# Bacillus subtilis gsiB, Glucose starvation-inducible protein B

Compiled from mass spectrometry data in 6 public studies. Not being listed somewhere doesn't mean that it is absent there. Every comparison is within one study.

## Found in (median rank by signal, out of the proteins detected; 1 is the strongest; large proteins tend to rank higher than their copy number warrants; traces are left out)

• pellicle biofilm — no. 140 of 2500 (1 study)
• spores and germinating cells — no. 350 of 1500 (1 study)
• cultured cells — no. 400 of 1800 (3 studies, 220 to 1200)

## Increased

• Bacillus subtilis strain 168 (KM0) cells grown in mineral salt medium; 75 g/L surfactin (10 min) vs untreated: 2.3x (n=3)
• Bacillus subtilis PY79 wild-type cells; 3% ethanol (60 min) vs untreated: 750x (n=3)
• Bacillus subtilis PY79 cells with clean deletion of rsbRA-rsbS and all other stressosome components; 3% ethanol (60 min) vs untreated, in stressosome deletion strain: 140x (n=3)
• Bacillus subtilis PY79 cells with stop codons in rsbRA and rsbS and deletion of other stressosome components; 3% ethanol (60 min) vs untreated, in rsbRA/rsbS stop-codon strain: 9400x (n=3)
• Bacillus subtilis cultures grown in LB medium at 37 °C; 15 min at 54 °C vs before heat shock, wild type: 20x (n=3)
• Bacillus subtilis cultures grown in LB medium at 37 °C; 30 min at 54 °C vs before heat shock, wild type: 31x (n=3)
• Bacillus subtilis cultures grown in LB medium at 37 °C; 60 min at 54 °C vs before heat shock, wild type: 33x (n=3)
• Bacillus subtilis cultures grown in LB medium at 37 °C; 15 min at 54 °C vs before heat shock, ymcA deletion: 9.1x (n=3); this study has 2 more such comparisons
• Bacillus subtilis 168 cells grown in LB; transition phase vs late exponential phase, wild type: 11x (n=4)
• Bacillus subtilis 168 cells grown in LB; transition phase vs late exponential phase, ymcA deletion: 6.3x (n=4)
• Bacillus subtilis 168 cells grown in LB; transition phase vs late exponential phase, (p)ppGpp0 mutant: 6x (n=4)
• Bacillus subtilis 168 cells grown in LB; transition phase vs late exponential phase, (p)ppGpp0 ymcA double mutant: 6.9x (n=4)

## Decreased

• Bacillus subtilis PY79 cells with clean deletion of rsbRA-rsbS and all other stressosome components vs Bacillus subtilis PY79 wild-type cells; stressosome component deletion vs wild type, untreated: 14x (n=3)
• Bacillus subtilis 168 cells grown in LB; ymcA deletion vs (p)ppGpp0 parent, late exponential phase: 7x (n=4)
• pellicle biofilm of Bacillus subtilis NCIB 3610; 20 h vs 8 h of biofilm growth: 6.2x (n=3)
• pellicle biofilm of Bacillus subtilis NCIB 3610; 32 h vs 8 h of biofilm growth: 3.1x (n=3)